== Liver sterols and oxysterols in human nonalcoholic steatohepatitis (NASH) compared with normal liver ==

Surgical liver biopsies with a histological diagnosis of nonalcoholic steatohepatitis (NASH) were compared with histologically normal liver. In NASH, fat accumulation is accompanied by inflammation and hepatocyte injury. Cholesterol, its precursors and oxysterols were measured by targeted LC-MS/MS.

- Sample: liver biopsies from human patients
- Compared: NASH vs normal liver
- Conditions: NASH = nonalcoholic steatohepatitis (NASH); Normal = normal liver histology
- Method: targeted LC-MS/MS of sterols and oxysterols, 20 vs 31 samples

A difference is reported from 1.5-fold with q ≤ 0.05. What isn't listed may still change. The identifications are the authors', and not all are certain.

Of 28 compounds compared, 4 were higher and none lower in “NASH” than in “Normal”.

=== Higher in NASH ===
- 14-Demethyl-14-dehydrolanosterol: 2.4x, 17/20 agree
- 7alpha-Hydroxy-3-oxo-4-cholestene: 2.4x, 18/20 agree
- 8-Dehydrocholesterol: 1.6x, 14/20 agree
- Desmosterol: 1.6x, 17/20 agree

Three cholesterol-synthesis intermediates are higher in NASH: 14-demethyl-14-dehydrolanosterol, 8-dehydrocholesterol and desmosterol. 7alpha-Hydroxy-3-oxo-4-cholestene is also higher; it is formed downstream of CYP7A1, the rate-limiting enzyme of bile acid synthesis, so the rise suggests increased bile acid production.